# lumican precursor (NP_001230268.1), Sus scrofa

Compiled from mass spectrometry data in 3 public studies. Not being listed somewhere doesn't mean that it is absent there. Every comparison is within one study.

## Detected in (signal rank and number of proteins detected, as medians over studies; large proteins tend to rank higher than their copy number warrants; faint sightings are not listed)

• maxillary alveolar bone	#17 of 430 (1 study)
• mandibular alveolar bone	#24 of 400 (1 study)
• skeletal muscle (upper arm)	#150 of 1600 (1 study)
• skeletal muscle	#170 of 1800 (2 studies, 110 to 230)
• skeletal muscle (thigh)	#200 of 1700 (1 study)
• biceps femoris muscle	#150 of 910 (1 study)
• triceps brachii muscle	#160 of 950 (1 study)
• heart	#390 of 1300 (2 studies, 320 to 460)

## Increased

• DMD exon 52 deletion vs wild type, 4 months old, in skeletal muscle of domestic pigs: 1.8x (n=4)
• DMD exon 52 deletion vs wild type, older than 6 months, in skeletal muscle of domestic pigs: 4.5x (n=2)